# Pseudomonas putida gmk (Guanylate kinase)

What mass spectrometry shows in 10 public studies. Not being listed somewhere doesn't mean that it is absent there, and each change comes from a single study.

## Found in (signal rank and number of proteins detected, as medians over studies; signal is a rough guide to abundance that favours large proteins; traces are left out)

cultured cells  #1200 of 2100 (10 studies, middle half 1000 to 1300)

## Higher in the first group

p-coumarate added to D-alanine and L-malate vs D-alanine and L-malate alone — engineered Pseudomonas putida KT2440 strain grown in M9 minimal medium — 1.8x (n=3)

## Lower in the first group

isoprenol vs no isoprenol — Pseudomonas putida KT2440 strain HGL0496 cultured in M9 glucose medium — 1.5x (n=3)